Title: Arabidopsis thaliana Alpha-galactosidase 1 (AGAL1)

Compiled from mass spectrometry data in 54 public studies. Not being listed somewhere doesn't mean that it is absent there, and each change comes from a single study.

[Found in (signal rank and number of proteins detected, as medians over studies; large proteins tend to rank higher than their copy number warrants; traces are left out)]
seed  rank 620 of 1400 (3 studies, 570 to 770)
leaf epidermis (Arabidopsis thaliana with Fusarium graminearum)  rank 1000 of 3600 (1 study)
seedling (Arabidopsis thaliana with Actinacidiphila cocklensis)  rank 1000 of 2400 (1 study)
leaf epidermis  rank 1300 of 3700 (1 study)
seedling (Arabidopsis thaliana with Actinacidiphila bryophytorum)  rank 1100 of 2400 (1 study)
leaf  rank 1200 of 2700 (12 studies, middle half 700 to 1500)
rosette  rank 1500 of 3800 (3 studies, 1400 to 1900)
whole plant  rank 1800 of 4600 (5 studies, 940 to 2500)
cell suspension culture  rank 1800 of 4800 (1 study)
cultured cells  rank 1900 of 5100 (2 studies, 1700 to 2000)
seedling  rank 1900 of 4500 (16 studies, middle half 1500 to 2200)
root  rank 2400 of 6600 (3 studies, 1100 to 4800)
dry seed  rank 1700 of 2800 (1 study)
shoot  rank 2400 of 5200 (4 studies, 2000 to 2500)

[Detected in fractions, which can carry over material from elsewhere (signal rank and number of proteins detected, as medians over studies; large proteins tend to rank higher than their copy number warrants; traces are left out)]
leaf, apoplastic fluid  rank 29 of 1300 (1 study)
leaf apoplast, apoplastic fluid (Arabidopsis thaliana with Albugo laibachii)  rank 65 of 2000 (1 study)
leaf apoplast, apoplastic fluid  rank 57 of 1400 (2 studies, 53 to 61)
leaf apoplast, apoplastic fluid (Arabidopsis thaliana with Albugo candida)  rank 70 of 2000 (1 study)
rosette, apoplast  rank 180 of 820 (1 study)
leaf, cell wall  rank 340 of 2300 (1 study)
seed, monosomes  rank 700 of 6300 (1 study)
seed, polysomes  rank 1500 of 5300 (1 study)

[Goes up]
Arabidopsis thaliana suspension cell cultures; phosphate vs phosphite: 1.7-fold (n=4)
leaves of Arabidopsis thaliana; amiNAA10 knockdown vs wild type: 1.5-fold (n=3)
leaves of 28-day-old Arabidopsis thaliana plants; pNHP1 line vs wild type: 1.9-fold (n=3)
leaves of 28-day-old Arabidopsis thaliana plants; pNHP2 line vs wild type: 2.4-fold (n=3)
roots of 21-day-old Arabidopsis thaliana Col-0 seedlings; 150 mM NaCl (24 h) vs control medium: 2-fold (n=3)
apoplastic cell wall-associated proteins extracted with CaCl2 from rosettes of Arabidopsis thaliana accession Col-0; cold acclimation vs non-acclimated: 1.8-fold (n=4)
seeds of Arabidopsis thaliana accession Cvi-0 vs seeds of Arabidopsis thaliana accession Col-0; Cvi-0 vs Col-0, imbibed seeds, monosomal fraction: 2.3-fold (n=3)
seedlings of Arabidopsis thaliana Col-0; 150 mM NaCl for 2 days vs untreated, in Col-0: 12-fold (n=3)
6-day-old Arabidopsis thaliana Col-0 seedlings; lincomycin vs untreated, in Col-0: 1.8-fold (n=3)
6-day-old Arabidopsis thaliana gun1-102 mutant seedlings; lincomycin vs untreated, in gun1-102 mutant: 2.4-fold (n=3)
8-day-old dark-grown seedlings of Arabidopsis thaliana; lon1-1 mutant vs wild type Col-0: 1.6-fold (n=3)
Arabidopsis thaliana cell suspension cultures; light-grown vs dark-grown: 3.4-fold (n=4)
Arabidopsis thaliana Col-0 plants; carbon starvation vs control with carbon: 2.3-fold (n=4)

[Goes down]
Arabidopsis thaliana suspension cell cultures; phosphate vs phosphate-starved: 1.8-fold (n=4)
Arabidopsis thaliana suspension cell cultures; phosphite vs phosphate-starved: 3.2-fold (n=4)